**TMEM79 (Transmembrane protein 79), Homo sapiens**

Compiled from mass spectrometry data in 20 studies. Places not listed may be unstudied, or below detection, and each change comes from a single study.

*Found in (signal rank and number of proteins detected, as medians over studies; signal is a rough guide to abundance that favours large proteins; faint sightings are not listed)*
  skin organoid epidermis: no. 3100 of 7100 (1 study)
  skin: no. 2900 of 4400 (2 studies, 2300 to 3600)
  esophagus: no. 3100 of 4700 (2 studies, 2400 to 3900)
  Ewing sarcoma cells: no. 4200 of 7300 (1 study)
  head and neck squamous cell carcinoma tumor: no. 5000 of 9200 (1 study)
  MCF10A cells: no. 4900 of 7800 (2 studies, 3400 to 6400)
  SK-MEL-28 cells: no. 6100 of 11000 (1 study)

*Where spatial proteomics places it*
  microtubule cytoskeleton (UniProt gives lysosome and Golgi): HEK293 cells

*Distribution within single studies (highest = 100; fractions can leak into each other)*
  HCC1187 cells 100, HCC1937 cells 80, HCC1954 cells 73, SK-BR-3 cells 65, down to HCC1569 cells 36
  T47D cells 100, HCC1419 cells 85, MDA-MB-157 cells 62, HCC38 cells 61, down to CAL-51 cells 34
  MDA-MB-453 cells 100, HCC1599 cells 75, SUM185PE cells 61, HCC1937 cells 48, down to BT-549 cells 22

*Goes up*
  human HMC3 microglial cells | narciclasine (24 h) vs DMSO | 2× (n=3)
  human HMC3 microglial cells | Torin2 (24 h) vs DMSO | 2.3× (n=3)
  human induced pluripotent stem cells differentiated into keratinocytes in culture | day 17 of differentiation vs day 0 | quantified only in Day 17 (n=5)
  human LNCaP cells grown in charcoal-stripped serum medium | 10 nM R1881 vs ethanol vehicle | quantified only in R1881 (n=3)
  human MDA-MB-231 triple-negative breast cancer cells | cisplatin-resistant vs cisplatin-sensitive | 1.5× (n=3)
  human VCaP prostate cancer cells after 2 days in hormone-deprived medium | 1 nM R1881 for 28 h vs DMSO | 1.9× (n=3)

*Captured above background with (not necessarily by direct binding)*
  streptavidin pull-downs of surface proximity-biotinylated proteins from human BLM melanoma cells | anti-PD-L1 proximity biotinylation pull-down vs IgG1 isotype control | 3.5× (n=3)
  anti-IgG, anti-CXXC1 and anti-SETD1 immunoprecipitations from human multiple myeloma cells | CXXC1 pull-down vs IgG control | quantified only in CXXC1 IP (n=4)